Sus scrofa JUN Jun proto-oncogene, AP-1 transcription factor subunit

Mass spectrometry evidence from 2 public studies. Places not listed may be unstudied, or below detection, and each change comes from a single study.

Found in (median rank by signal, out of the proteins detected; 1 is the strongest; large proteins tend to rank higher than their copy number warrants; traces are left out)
longissimus dorsi muscle — #2300 of 5100 (1 study)
granulosa cells — #2400 of 4300 (1 study)

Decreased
6 months vs 0 months old, small-body Lijiang pigs — longissimus dorsi muscle of small-body Lijiang pigs — quantified only in small 0 mo (n=3)